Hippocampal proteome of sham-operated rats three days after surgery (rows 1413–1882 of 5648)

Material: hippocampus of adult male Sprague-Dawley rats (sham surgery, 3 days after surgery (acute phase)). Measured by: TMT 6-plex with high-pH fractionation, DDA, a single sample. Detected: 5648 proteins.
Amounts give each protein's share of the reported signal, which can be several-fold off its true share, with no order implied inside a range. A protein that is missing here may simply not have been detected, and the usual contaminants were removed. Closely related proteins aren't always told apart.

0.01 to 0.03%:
• A0A0G2JUZ5
• A1i3 Alpha-1-inhibitor 3 [P14046]
• Abca8a ATP-binding cassette, subfamily A (ABC1), member 8a [D3ZXD2]
• Abcb1 ATP-dependent translocase ABCB1 [P43245]
• Abcd3 ATP-binding cassette sub-family D member 3 [P16970]
• Abhd11 sn-1-specific diacylglycerol lipase ABHD11 [D3ZXK4]
• Abhd16a Phosphatidylserine lipase ABHD16A [Q6MG55]
• Ablim1 Actin-binding LIM protein 1 [F1LWK7]
• Acaa2 3-ketoacyl-CoA thiolase, mitochondrial [P13437]
• Acad8 Acyl-CoA dehydrogenase family, member 8 [M0RDK9]
• Acadl Long-chain specific acyl-CoA dehydrogenase, mitochondrial [P15650]
• Acadm Medium-chain specific acyl-CoA dehydrogenase, mitochondrial [P08503]
• Acan Aggrecan core protein [P07897]
• Acap2 Arf-GAP with coiled-coil, ANK repeat and PH domain-containing protein 2 [Q5FVC7]
• Acp1 Low molecular weight phosphotyrosine protein phosphatase [P41498]
• Acsl1 Long-chain-fatty-acid--CoA ligase 1 [P18163]
• Actr1b Beta-centractin [B2RYJ7]
• Actr3b Actin related protein 3B [F1LY09]
• Acyp1 Acylphosphatase [D4A6X4]
• Adam11 ADAM metallopeptidase domain 11 [D4A6U1]
• Adcy9 Adenylate cyclase type 9 [M0R5U4]
• Adk Adenosine kinase [Q64640]
• Adss Adenylosuccinate synthetase isozyme 2 [D4AEP0]
• Agap3 ArfGAP with GTPase domain, ankyrin repeat and PH domain 3 [U6A022]
• Agrn Agrin [P25304]
• Aimp1 Aminoacyl tRNA synthetase complex-interacting multifunctional protein 1 [Q4G079]
• Aip AH receptor-interacting protein [Q5FWY5]
• Akap12 A-kinase anchor protein 12 [Q5QD51]
• Akap2 A-kinase anchor protein 2 [Q5U301]
• Akr7a2 Aflatoxin B1 aldehyde reductase member 2 [Q8CG45]
• Aldh3a2 Aldehyde dehydrogenase family 3 member A2 [P30839]
• Ampd3 AMP deaminase 3 [O09178]
• Ankmy2 Ankyrin repeat and MYND domain containing 2 [D3ZC34]
• Anxa2 Annexin A2 [Q07936]
• Anxa4 Annexin A4 [P55260]
• Anxa7 Annexin [Q6IRJ7]
• Apeh Acylamino-acid-releasing enzyme [P13676]
• Api5 Apoptosis inhibitor 5 [B1WC49]
• Apmap Adipocyte plasma membrane-associated protein [Q7TP48]
• Apoo MICOS complex subunit [M0R7G4]
• Arf5 ADP-ribosylation factor 5 [P84083]
• Arfgef1 Brefeldin A-inhibited guanine nucleotide-exchange protein 1 [D4A631]
• Arglu1 Arginine and glutamate-rich protein 1 [Q5BJT0]
• Arhgap39 Rho GTPase-activating protein 39 [F1LR18]
• Arhgap5 Rho GTPase-activating protein 5 [A0A0G2K7N9]
• Arhgef11 Rho guanine nucleotide exchange factor 11 [Q9ES67]
• Arl8b ADP-ribosylation factor-like protein 8B [Q66HA6]
• Armc1 Armadillo repeat-containing protein 1 [B0BN83]
• Atcay Caytaxin [Q1M168]
• Atl2 Atlastin GTPase 2 [F1LQ09]
• Atp13a1 Endoplasmic reticulum transmembrane helix translocase [G3V7I3]
• Atp2c1 Calcium-transporting ATPase type 2C member 1 [Q64566]
• Atp5f1e ATP synthase F(1) complex subunit epsilon, mitochondrial [P29418]
• Atp5mk ATP synthase F(0) complex subunit k, mitochondrial [Q9JJW3]
• Atp9a Phospholipid-transporting ATPase [M0R6E0]
• Atrn Attractin [Q99J86]
• Atxn2 Ataxin 2 [F1M049]
• Avl9 AVL9 cell migration associated [D3ZVU6]
• Begain Brain-enriched guanylate kinase-associated protein [O88881]
• Bltp3b Bridge-like lipid transfer protein family member 3B [M0R8V0]
• Braf non-specific serine/threonine protein kinase [F1M9C3]
• Brk1 Protein BRICK1 [D3ZUP5]
• Btbd8 BTB/POZ domain-containing protein 8 [D4A0X3]
• Bzw1 eIF5-mimic protein 2 [Q6P7P5]
• C3 Complement C3 [P01026]
• Cacna2d3 Voltage-dependent calcium channel subunit alpha-2/delta-3 [Q8CFG5]
• Cacnb4 Voltage-dependent L-type calcium channel subunit beta-4 [D4A055]
• Calcoco1 Calcium-binding and coiled-coil domain-containing protein 1 [Q66HR5]
• Camsap1 Calmodulin-regulated spectrin-associated protein 1 [D3Z8E6]
• Cars1 Cysteine--tRNA ligase, cytoplasmic [G3V9K0]
• Cat Catalase [P04762]
• Cc2d1a Coiled-coil and C2 domain-containing protein 1A [Q66HA5]
• Ccdc177 Coiled-coil domain containing 177 [D4A8V2]
• Ccdc6 Coiled-coil domain containing 6 [D4AEK9]
• Ccdc88a Coiled coil domain containing 88A [D3ZYD7]
• Ccny Cyclin Y [F1MA89]
• Cd82 CD82 antigen [O70352]
• Cdc37 Hsp90 co-chaperone Cdc37 [Q63692]
• Cdc42bpa Serine/threonine-protein kinase MRCK alpha [O54874]
• Cdk16 Cyclin-dependent kinase 16 [Q63686]
• Cds2 Phosphatidate cytidylyltransferase 2 [Q91XU8]
• Cep170 Centrosomal protein of 170 kDa [D3ZET9]
• Cfl2 Cofilin 2 [M0RC65]
• Chchd6 MICOS complex subunit Mic25 [D4A7N1]
• Clcn3 H(+)/Cl(-) exchange transporter 3 [P51792]
• Clic6 Chloride intracellular channel protein 6 [Q811Q2]
• Clint1 Enthoprotin [Q6DGF2]
• Clmn Calmin [D4A626]
• Clstn1 Calsyntenin-1 [Q6Q0N0]
• Clvs1 Clavesin-1 [A6JFQ6]
• Copb1 Coatomer subunit beta [P23514]
• Copg2 Coatomer subunit gamma-2 [D4ABY2]
• Cops3 COP9 signalosome complex subunit 3 [Q68FW9]
• Cops5 COP9 signalosome complex subunit 5 [Q4KM69]
• Cops6 COP9 signalosome complex subunit 6 [D3ZI16]
• Coro1b Coronin-1B [O89046]
• Cpd Carboxypeptidase D [Q9JHW1]
• Cpm [D4A9Q5]
• Cpne1 Copine-1 [D4A1R8]
• Cpne2 Copine-2 [F1M1L9]
• Cpne4 Copine-4 [H1UBM8]
• Crk Adapter molecule crk [Q63768]
• Csnk2a1 Casein kinase II subunit alpha [P19139]
• Ctsb Cathepsin B [P00787]
• Cyb5a Cytochrome b5 [P00173]
• Cyb5r1 NADH-cytochrome b5 reductase 1 [Q5EB81]
• Cyth1 Cytohesin-1 [P97694]
• Dad1 Dolichyl-diphosphooligosaccharide--protein glycosyltransferase subunit DAD1 [P61805]
• Dag1 Dystroglycan 1 [F1M8K0]
• Dctn4 Dynactin subunit 4 [Q9QUR2]
• Dctn5 Dynactin subunit 5 [G3V8C0]
• Ddost Dolichyl-diphosphooligosaccharide--protein glycosyltransferase 48 kDa subunit [Q641Y0]
• Ddx39b/Ddx39a Spliceosome RNA helicase Ddx39b [Q63413]
• Ddx6 Probable ATP-dependent RNA helicase DDX6 [D3ZD73]
• Denr Density-regulated protein [B0BNB2]
• Dgkb Diacylglycerol kinase beta [P49621]
• Diablo Diablo IAP-binding mitochondrial protein [Q5RK17]
• Dip2b Disco-interacting protein 2 homolog B [A0A0G2JY22]
• Dis3l2 DIS3-like exonuclease 2 [D3ZIL9]
• Dlgap1 Disks large-associated protein 1 [P97836]
• Dlgap4 Disks large-associated protein 4 [P97839]
• Dmd Dystrophin [P11530]
• Dmtn Dematin actin binding protein [D4A559]
• Dmxl1 DmX-like protein 1 [D4AA13]
• Dnaja1 DnaJ homolog subfamily A member 1 [P63036]
• Dnajc3 DnaJ homolog subfamily C member 3 [Q9R0T3]
• Dnajc7 DnaJ homolog subfamily C member 7 [Q75N36]
• Drg2 Developmentally regulated GTP binding protein 2 [A0A0G2KAI8]
• Dtna Dystrobrevin [D4A772]
• Dync1i2 Cytoplasmic dynein 1 intermediate chain 2 [Q62871]
• Dync2h1 Cytoplasmic dynein 2 heavy chain 1 [Q9JJ79]
• Eef1d Elongation factor 1-delta [Q68FR9]
• Eftud2 116 kDa U5 small nuclear ribonucleoprotein component [F1LM66]
• Eif2s3 Eukaryotic translation initiation factor 2 subunit 3, X-linked [P81795]
• Eif3d Eukaryotic translation initiation factor 3 subunit D [Q6AYK8]
• Eif3e Eukaryotic translation initiation factor 3 subunit E [Q641X8]
• Eif4a1 RNA helicase [Q6P3V8]
• Eif4a3 Eukaryotic initiation factor 4A-III [Q3B8Q2]
• Elp1 Elongator complex protein 1 [Q8VHU4]
• Elp2 Elongator complex protein 2 [Q496Z0]
• Elp3 Elongator complex protein 3 [D4ACM1]
• Emc1 ER membrane protein complex subunit 1 [D4A994]
• Eml2 Echinoderm microtubule-associated protein-like 2 [Q6P6T4]
• Enah Protein enabled homolog [Q5XHX3]
• Ephb2 Receptor protein-tyrosine kinase [F1MAJ0]
• Eps15 Epidermal growth factor receptor pathway substrate 15 [E9PSY8]
• Ermn Ermin [Q5RJL0]
• Ermp1 Endoplasmic reticulum metallopeptidase 1 [Q6UPR8]
• Etf1 Eukaryotic peptide chain release factor subunit 1 [Q5U2Q7]
• Exoc2 Exocyst complex component 2 [O54921]
• Exoc7 Exocyst complex component 7 [O54922]
• Faah Fatty-acid amide hydrolase 1 [P97612]
• Fah Fumarylacetoacetase [P25093]
• Fam162a Protein FAM162A [Q4QQV3]
• Farp1 FERM, ARHGEF and pleckstrin domain-containing protein 1 [F1LYQ8]
• Farsa Phenylalanine--tRNA ligase alpha subunit [Q505J8]
• Fbxl16 F-box/LRR-repeat protein 16 [Q5MJ12]
• Fkbp3 Peptidyl-prolyl cis-trans isomerase [G3V6L9]
• Fkbp8 Peptidyl-prolyl cis-trans isomerase FKBP8 [Q3B7U9]
• Fxr2 Fxr2 protein [B1H2A6]
• Gabarapl2 Gamma-aminobutyric acid receptor-associated protein-like 2 [P60522]
• Gak Cyclin-G-associated kinase [P97874]
• Galk1 Galactokinase [Q5RKH2]
• Gart Trifunctional purine biosynthetic protein adenosine-3 [G3V918]
• Gbe1 1,4-alpha-glucan branching enzyme [A0A0G2JTB2]
• Gcc2 GRIP and coiled-coil domain-containing protein 2 [D3ZZL9]
• Gdap1l1 Ganglioside-induced differentiation-associated protein 1-like 1 [B4F774]
• Get3 ATPase Get3 [G3V9T7]
• Gfm1 Elongation factor G, mitochondrial [Q07803]
• Ggt7 Glutathione hydrolase 7 [Q99MZ4]
• Gigyf2 GRB10 interacting GYF protein 2 [A0A096MJI4]
• Gng5 Guanine nucleotide-binding protein G(I)/G(S)/G(O) subunit gamma-5 [P63219]
• Gnl1 Guanine nucleotide-binding protein-like 1 [Q6MG06]
• Golga3 Golgin A3 [D3ZLD5]
• Golga4 Golgin subfamily A member 4 [Q5U4E6]
• Golgb1 Golgin B1 [G3V6A8]
• Gpc4 Glypican 4 [Q642B0]
• Gpt Alanine aminotransferase 1 [P25409]
• Gpx1 Glutathione peroxidase 1 [P04041]
• Grm1 Metabotropic glutamate receptor 1 [P23385]
• Gstt3 [D3Z8I7]
• H1f2 H1.2 linker histone, cluster member [A0A0G2K654]
• Hadh Hydroxyacyl-coenzyme A dehydrogenase, mitochondrial [Q9WVK7]
• Hdac6 Protein deacetylase HDAC6 [A0A0G2QC41]
• Hebp1 Heme-binding protein 1 [B4F7C7]
• Hectd1 E3 ubiquitin-protein ligase [D3ZLS5]
• Herc1 HECT and RLD domain containing E3 ubiquitin protein ligase family member 1 [A0A0G2JTT6]
• Hibch 3-hydroxyisobutyryl-CoA hydrolase, mitochondrial [Q5XIE6]
• Hint2 Histidine triad nucleotide binding protein 2 [D4AB01]
• Hip1 Huntingtin interacting protein 1 [G3V8Y8]
• Hnrnpab Heterogeneous nuclear ribonucleoprotein A/B [Q9QX80]
• Hnrnpul1 Heterogeneous nuclear ribonucleoprotein U-like 1 [D4A962]
• Hras GTPase HRas [P20171]
• Iah1 Isoamyl acetate-hydrolyzing esterase 1 homolog [Q711G3]
• Ica1 Islet cell autoantigen 1 [Q63054]
• Ilf2 Interleukin enhancer-binding factor 2 [Q7TP98]
• Ilf3 Interleukin enhancer-binding factor 3 [Q9JIL3]
• Ilk Scaffold protein ILK [Q99J82]
• Inpp1 [Q5RJK6]
• Iqgap2 IQ motif containing GTPase activating protein 2 [F1LW74]
• Iqsec2 IQ motif and Sec7 domain ArfGEF 2 [A0A0G2JZX5]
• Iqsec3 IQ motif and SEC7 domain-containing protein 3 [Q76M68]
• Ist1 IST1 homolog [Q568Z6]
• Itga6 Integrin subunit alpha 6 [G3V667]
• Itgb8 Integrin beta [A0A0G2JVU1]
• Itih3 Inter-alpha-trypsin inhibitor heavy chain H3 [Q63416]
• Jakmip1 Janus kinase and microtubule-interacting protein 1 [Q3SWS9]
• Jam3 Junctional adhesion molecule C [Q68FQ2]
• Kbtbd11 Kelch repeat and BTB domain containing 11 [D4A5J1]
• Kcna1 Potassium voltage-gated channel subfamily A member 1 [P10499]
• Kcna2 Potassium voltage-gated channel subfamily A member 2 [P63142]
• Kcnc1 Voltage-gated potassium channel KCNC1 [P25122]
• Kcnma1 Calcium-activated potassium channel subunit alpha-1 [Q62976]
• Kiaa1671 KIAA1671 homolog [A0A0G2JZ88]
• Kif3a Kinesin-like protein [F1LQZ3]
• Kpna6 Importin subunit alpha [A0A0G2JZS1]
• Lamp1 Lysosome-associated membrane glycoprotein 1 [P14562]
• Lamp5 Lysosome-associated membrane glycoprotein 5 [Q5PPI4]
• Lgalsl Galectin [B4F7A3]
• Limch1 LIM and calponin homology domains 1 [F1M392]
• Lnpk Endoplasmic reticulum junction formation protein lunapark [A0JN29]
• Lrrc40 Leucine rich repeat containing 40 [G3V7I7]
• Lrrc47 Leucine rich repeat containing 47 [F1LT49]
• Lrrc57 Leucine-rich repeat-containing protein 57 [Q5FVI3]
• Lrrc8a Volume-regulated anion channel subunit LRRC8A [Q4V8I7]
• Lxn Latexin [Q64361]
• Maged1 Melanoma-associated antigen D1 [Q9ES73]
• Map2k4 Dual specificity mitogen-activated protein kinase kinase 4 [F1LP57]
• Map2k6 mitogen-activated protein kinase kinase [Q925D6]
• Mapk9 Mitogen-activated protein kinase 9 [P49186]
• Mblac2 Acyl-coenzyme A thioesterase MBLAC2 [D4A249]
• Mccc1 Methylcrotonoyl-CoA carboxylase subunit alpha, mitochondrial [Q5I0C3]
• Mcts1 Malignant T-cell-amplified sequence 1 [Q4G009]
• Mcu Calcium uniporter protein [A0A0G2K059]
• Mesd LRP chaperone MESD [Q5U2R7]
• Mgll Monoglyceride lipase [Q8R431]
• Mief1 Mitochondrial dynamics protein MID51 [Q5XIS8]
• Mobp Myelin-associated oligodendrocyte basic protein [Q63327]
• Mon2 Protein MON2 homolog [D3ZCG3]
• Mpc1 Mitochondrial pyruvate carrier 1 [P63031]
• Mpp1 55 kDa erythrocyte membrane protein [Q6F6B2]
• Mt-atp8 ATP synthase F(0) complex subunit 8 [P11608]
• Mtmr9 Myotubularin-related protein [Q8K3W5]
• Mylk Myosin light chain kinase, smooth muscle [A0A0G2K0Q7]
• Myo1b Unconventional myosin-Ib [Q05096]
• Nadk2 NAD kinase 2, mitochondrial [Q1HCL7]
• Ncald Neurocalcin-delta [Q5PQN0]
• Nceh1 Neutral cholesterol ester hydrolase 1 [B2GV54]
• Nckipsd NCK interacting protein with SH3 domain [D3ZWX4]
• Ndufa12 NADH dehydrogenase [ubiquinone] 1 alpha subcomplex subunit 12 [F1LXA0]
• Ndufa6 NADH dehydrogenase [ubiquinone] 1 alpha subcomplex subunit 6 [D4A3V2]
• Ndufb6 [D3ZZ21]
• Ndufb8 NADH dehydrogenase [ubiquinone] 1 beta subcomplex subunit 8, mitochondrial [B2RYS8]
• Ndufs5 NADH dehydrogenase [ubiquinone] iron-sulfur protein 5 [B5DEL8]
• Ndufs6 NADH dehydrogenase [ubiquinone] iron-sulfur protein 6, mitochondrial [D3ZCZ9]
• Nectin1 Nectin-1 [F1LNP8]
• Nedd4 E3 ubiquitin-protein ligase NEDD4 [Q62940]
• Nfs1 Cysteine desulfurase [Q99P39]
• Nipsnap1 Nipsnap homolog 1 [G3V728]
• Nln Neurolysin, mitochondrial [P42676]
• Nploc4 Nuclear protein localization protein 4 homolog [Q9ES54]
• Nrgn Neurogranin [Q04940]
• Nrxn2 Neurexin-2 [Q63374]
• Ntrk2 BDNF/NT-3 growth factors receptor [Q63604]
• Nub1 Negative regulator of ubiquitin-like proteins 1 [F7ES73]
• Nudcd3 NudC domain-containing protein 3 [Q32PY7]
• Nup93 Nuclear pore complex protein Nup93 [Q66HC5]
• Ociad1 OCIA domain-containing protein 1 [Q5XIG4]
• Ogdhl 2-oxoglutarate dehydrogenase-like, mitochondrial [D3ZQD3]
• Oxsr1 Serine/threonine-protein kinase OSR1 [D3ZUC9]
• Pabpc4 Polyadenylate-binding protein [G3V9N0]
• Paip1 Polyadenylate-binding protein-interacting protein 1 [A0A0G2JVP5]
• Pak3 Serine/threonine-protein kinase PAK 3 [Q62829]
• Pcdh10 Protocadherin 10 [D3ZRX7]
• Pcyt2 Ethanolamine-phosphate cytidylyltransferase [O88637]
• Pdcd6 Programmed cell death protein 6 [G3V7W1]
• Pde1a Phosphodiesterase [Q9EPR9]
• Pef1 Peflin [Q641Z8]
• Pex5l PEX5-related protein [Q925N3]
• Pfkfb2 6-phosphofructo-2-kinase/fructose-2,6-bisphosphatase 2 [Q9JJH5]
• Pgam5 Serine/threonine-protein phosphatase PGAM5, mitochondrial [Q562B5]
• Pgp Glycerol-3-phosphate phosphatase [D3ZDK7]
• Phpt1 [D3ZP47]
• Phyhipl Phytanoyl-CoA hydroxylase-interacting protein-like [Q6AYN4]
• Picalm Phosphatidylinositol-binding clathrin assembly protein [O55012]
• Pin1 Peptidyl-prolyl cis-trans isomerase [B0BNL2]
• Pitpnm2 Phosphatidylinositol transfer protein, membrane-associated 2 [A0A0G2JW50]
• Plch2 Phosphoinositide phospholipase C [D4AAX6]
• Plpp3 Phospholipid phosphatase 3 [P97544]
• Pmm2 Phosphomannomutase [B5DF46]
• Pmpca Mitochondrial-processing peptidase subunit alpha [P20069]
• Pnpo Pyridoxine-5'-phosphate oxidase [O88794]
• Ppa2 inorganic diphosphatase [D4A830]
• Ppme1 Protein phosphatase methylesterase 1 [Q4FZT2]
• Ppp1r21 Protein phosphatase 1 regulatory subunit 21 [F1LYZ8]
• Ppp2r5d Serine/threonine-protein phosphatase 2A 56 kDa regulatory subunit [F1MAA3]
• Ppp6r2 Protein phosphatase 6, regulatory subunit 2 [F1M6T6]
• Ppp6r3 Protein phosphatase 6, regulatory subunit 3 [D3ZBT9]
• Praf2 PRA1 family protein [A0A0G2JTX2]
• Prdx4 Peroxiredoxin-4 [Q9Z0V5]
• Prex2 Phosphatidylinositol 3,4,5-trisphosphate-dependent Rac exchanger 2 protein [A0A0G2KA11]
• Prkar2a cAMP-dependent protein kinase type II-alpha regulatory subunit [P12368]
• Prmt5 Protein arginine N-methyltransferase 5 [D4A0E8]
• Prpf19 Pre-mRNA-processing factor 19 [Q9JMJ4]
• Prpsap2 Phosphoribosyl pyrophosphate synthase-associated protein 2 [O08618]
• Prrt2 Proline-rich transmembrane protein 2 [D3ZFB6]
• Prxl2b Prostamide/prostaglandin F synthase [D3ZVR7]
• Psmb2 Proteasome subunit beta type-2 [P40307]
• Psmb4 Proteasome subunit beta type-4 [P34067]
• Psmb6 Proteasome subunit beta type-6 [P28073]
• Psmc1 26S proteasome regulatory subunit 4 [P62193]
• Psmd4 26S proteasome non-ATPase regulatory subunit 4 [Q9ESH1]
• Psmd7 Proteasome 26S subunit, non-ATPase 7 [D4AEH3]
• Psmd9 26S proteasome non-ATPase regulatory subunit 9 [Q9WTV5]
• Pspc1 Paraspeckle component 1 [Q4KLH4]
• Ptgfrn Prostaglandin F2 receptor negative regulator [Q62786]
• Ptgr2 Prostaglandin reductase 2 [Q5BK81]
• Ptk2 Focal adhesion kinase 1 [O35346]
• Ptpn5 Tyrosine-protein phosphatase non-receptor type 5 [P35234]
• Ptprs Receptor-type tyrosine-protein phosphatase S [Q64605]
• Puf60 Poly(U)-binding-splicing factor PUF60 [Q9WV25]
• Rab22a RAB22A, member RAS oncogene family [A0A0G2K3Z3]
• Rab2b [Q3B7V5]
• Rab3d GTP-binding protein Rab-3D [Q63942]
• Rab5a Ras-related protein Rab-5A [M0RC99]
• Rab5c small monomeric GTPase [B0BNK1]
• Rala Ras-related protein Ral-A [P63322]
• Ralgapa1 Ral GTPase-activating protein subunit alpha-1 [O55007]
• Ralgapb Ral GTPase-activating protein subunit beta [P86410]
• Ranbp2 E3 SUMO-protein ligase RanBP2 [M0R3M4]
• Rangap1 RAN GTPase activating protein 1 [F1MAA5]
• Rap1gap Rap1 GTPase-activating protein [F1LV89]
• Rasa3 Ras GTPase-activating protein 3 [Q9QYJ2]
• Rasal2 RAS protein activator like 2 [A0A0G2JTA7]
• Rbm14 RNA-binding protein 14 [M0R9Q1]
• Rdh14 Retinol dehydrogenase 14 [D3ZUY0]
• Reep2 Receptor expression-enhancing protein [A0A0G2K1L5]
• Renbp N-acylglucosamine 2-epimerase [P51607]
• Rexo2 Oligoribonuclease, mitochondrial [Q5U1X1]
• Rhoa Transforming protein RhoA [P61589]
• Rhob Rho-related GTP-binding protein RhoB [P62747]
• Rida 2-iminobutanoate/2-iminopropanoate deaminase [P52759]
• Rmdn3 Regulator of microtubule dynamics protein 3 [Q66H15]
• Rpl10a Large ribosomal subunit protein uL1 [P62907]
• Rpl11 Large ribosomal subunit protein uL5 [P62914]
• Rpl13a Large ribosomal subunit protein uL13 [P35427]
• Rpl15 Large ribosomal subunit protein eL15 [P61314]
• Rpl23 Large ribosomal subunit protein uL14 [P62832]
• Rpl27a Large ribosomal subunit protein uL15 [P18445]
• Rpl28 Large ribosomal subunit protein eL28 [P17702]
• Rpl31 Large ribosomal subunit protein eL31 [P62902]
• Rpl32 Large ribosomal subunit protein eL32 [P62912]
• Rpl35 Large ribosomal subunit protein uL29 [P17078]
• Rpl5 Large ribosomal subunit protein uL18 [P09895]
• Rps10 Small ribosomal subunit protein eS10 [P63326]
• Rps12 Small ribosomal subunit protein eS12 [P63324]
• Rps21 Small ribosomal subunit protein eS21 [P05765]
• Rps24 Small ribosomal subunit protein eS24 [P62850]
• Rps28 Small ribosomal subunit protein eS28 [P62859]
• Rtca RNA 3'-terminal phosphate cyclase [Q68FS8]
• Rufy1 RUN and FYVE domain-containing protein 1 [F1LR42]
• Ruvbl2 RuvB-like helicase [Q4QQS4]
• Safb Scaffold attachment factor B1 [O88453]
• Sarm1 NAD(+) hydrolase SARM1 [D3ZUM2]
• Sart3 Spliceosome associated factor 3, U4/U6 recycling protein [D3ZAS8]
• Sbds Ribosome maturation protein SBDS [Q5RK30]
• Scamp1 Secretory carrier-associated membrane protein 1 [P56603]
• Scamp5 Secretory carrier-associated membrane protein 5 [Q9JKE3]
• Scarb2 Lysosome membrane protein 2 [P27615]
• Scfd1 Sec1 family domain-containing protein 1 [Q62991]
• Scn2b Sodium channel regulatory subunit beta-2 [P54900]
• Scn8a Sodium channel protein type 8 subunit alpha [O88420]
• Scp2 Sterol carrier protein 2 [P11915]
• Scrn3 Secernin 3 [A0A0G2K189]
• Sec13 Protein SEC13 homolog [Q5XFW8]
• Sec14l2 SEC14-like protein 2 [Q99MS0]
• Sec23ip SEC23-interacting protein [G3V8Q8]
• Septin6 Septin [B5DFG5]
• Serpina1 Alpha-1-antiproteinase [P17475]
• Serpinb6 [Q6P9U0]
• Setd7 Histone-lysine N-methyltransferase SETD7 [D4ADE5]
• Sez6l2 Seizure 6-like protein 2 [D4A6P1]
• Sf3a1 Splicing factor 3A subunit 1 [D3ZQM0]
• Sgsm1 Small G protein signaling modulator 1 [D3ZAS2]
• Sh3kbp1 SH3 domain-containing kinase-binding protein 1 [Q925Q9]
• Shtn1 Shootin-1 [A0MZ67]
• Skic3 SKI3 subunit of superkiller complex [D3ZL50]
• Slc15a2 Solute carrier family 15 member 2 [Q63424]
• Slc24a2 Sodium/potassium/calcium exchanger 2 [O54701]
• Slc25a24 Mitochondrial adenyl nucleotide antiporter SLC25A24 [B1WC67]
• Slc25a46 Mitochondrial outer membrane protein SLC25A46 [Q5EB62]
• Slc2a13 Proton myo-inositol cotransporter [Q921A2]
• Slc30a3 Probable proton-coupled zinc antiporter SLC30A3 [Q6QIX3]
• Slc38a3 Sodium-coupled neutral amino acid transporter 3 [Q9JHZ9]
• Slc9a6 Sodium/hydrogen exchanger 6 [D3ZJ86]
• Smpdl3b Acid sphingomyelinase-like phosphodiesterase [Q4V7D9]
• Sms Spermine synthase [Q3MIE9]
• Snx30 Sorting nexin-30 [D4A060]
• Sorcs2 Sortilin-related VPS10 domain containing receptor 2 [D3ZW09]
• Sord Sorbitol dehydrogenase [P27867]
• Sphkap A-kinase anchor protein SPHKAP [P0C6C0]
• Srrm2 Serine/arginine repetitive matrix 2 [A0A0G2K2M9]
• Srsf3 Serine/arginine-rich splicing factor 3 [Q0ZFS8]
• Srsf7 Serine/arginine-rich splicing factor 7 [D4A720]
• Ssbp1 Single-stranded DNA-binding protein, mitochondrial [P28042]
• Stam Signal transducing adaptor molecule [B5DF55]
• Stk24 Serine/threonine-protein kinase 24 [B0LT89]
• Stub1 E3 ubiquitin-protein ligase CHIP [A6HD62]
• Stxbp3 Syntaxin binding protein 3 [Q99PV2]
• Stxbp5l Syntaxin binding protein 5L [D3ZU84]
• Stxbp6 Syntaxin-binding protein 6 [D3ZCI5]
• Susd2 Sushi domain containing 2 [A0A0G2K0Q8]
• Syne1 Nesprin-1 [Q8VHJ9]
• Syt3 Synaptotagmin-3 [P40748]
• Tanc2 Protein TANC2 [F1LTE0]
• Tardbp [I6L9G6]
• Tbc1d24 TBC1 domain family member 24 [D4A3Z3]
• Tbcc Tubulin folding cofactor C [B2GUZ7]
• Tbcd Tubulin-specific chaperone D [F1M1D5]
• Tcerg1 Transcription elongation regulator 1 [B5DEZ4]
• Tenm2 Teneurin-2 [Q9R1K2]
• Tfam Transcription factor A, mitochondrial [Q91ZW1]
• Tfrc Transferrin receptor protein 1 [Q99376]
• Thtpa Thiamine-triphosphatase [Q8CGV7]
• Timm50 Mitochondrial import inner membrane translocase subunit TIM50 [D3ZJX5]
• Tmem33 Transmembrane protein 33 [Q9Z142]
• Tmx1 Thioredoxin-related transmembrane protein 1 [Q52KJ9]
• Tnpo1 Transportin-1 [F1LQP9]
• Tollip Toll-interacting protein [A2RUW1]
• Tph2 Tryptophan 5-hydroxylase 2 [Q8CGU9]
• Tppp3 Tubulin polymerization-promoting protein family member 3 [Q5PPN5]
• Trappc10 Trafficking protein particle complex subunit 10 [F1MAQ4]
• Trappc5 Trafficking protein particle complex subunit 5 [B0BNE3]
• Trappc8 Trafficking protein particle complex subunit 8 [F1M9W9]
• Trappc9 Trafficking protein particle complex subunit 9 [E9PU02]
• Trim3 Tripartite motif-containing protein 3 [O70277]
• Trim46 Tripartite motif-containing protein 46 [A0A0G2JXN2]
• Trnt1 CCA tRNA nucleotidyltransferase 1, mitochondrial [Q4VBH2]
• Tsc22d1 TSC22 domain family protein 1 [P62501]
• Tsnax Translin-associated protein X [Q9JHB5]
• Tuba8 Tubulin alpha-8 chain [Q6AY56]
• Tubb6 [Q4QQV0]
• Twf1 Twinfilin-1 [Q5RJR2]
• Twf2 Twinfilin actin-binding protein 2 [B0BMY7]
• Txnrd1 Thioredoxin reductase 1, cytoplasmic [O89049]
• Uba5 Ubiquitin-like modifier-activating enzyme 5 [Q5M7A4]
• Ubxn4 UBX domain-containing protein 4 [Q5HZY0]
• Ugt8 2-hydroxyacylsphingosine 1-beta-galactosyltransferase [Q09426]
• Umps [Q4QQS7]
• Uqcr10 Complex III subunit 9 [B2RYX1]
• Uqcrq Cytochrome b-c1 complex subunit 8 [Q7TQ16]
• Usp11 Ubiquitin carboxyl-terminal hydrolase 11 [Q5D006]
• Usp15 Ubiquitin carboxyl-terminal hydrolase 15 [Q9R085]
• Usp24 Ubiquitin carboxyl-terminal hydrolase [F1LSM0]
• Usp47 Ubiquitin carboxyl-terminal hydrolase [F1MAA1]
• Utrn Utrophin [G3V7L1]
• Vamp7 Vesicle-associated membrane protein 7 [Q9JHW5]
• Vat1 Synaptic vesicle membrane protein VAT-1 homolog [Q3MIE4]
• Vps13a Vacuolar protein sorting 13 homolog A [D4A899]
• Vps26a Vacuolar protein sorting-associated protein 26A [Q6AY86]
• Vps33b Vacuolar protein sorting-associated protein 33B [Q63616]
• Vps4a Vacuolar protein sorting-associated protein 4A [Q793F9]
• Vta1 Vesicle trafficking 1 [A0A096MKH2]
• Washc5 WASH complex subunit 5 [F1M1B3]
• Wdfy1 WD repeat and FYVE domain-containing protein 1 [A0A0G2K3L8]
• Wdr11 WD repeat domain 11 [D3Z9L5]
• Wdr37 WD repeat-containing protein 37 [D3ZQ02]
• Wipi2 WD repeat domain phosphoinositide-interacting protein 2 [Q6AY57]
• Wnk1 Serine/threonine-protein kinase WNK1 [Q9JIH7]
• Zfyve1 Zinc finger FYVE domain-containing protein 1 [D4A3T4]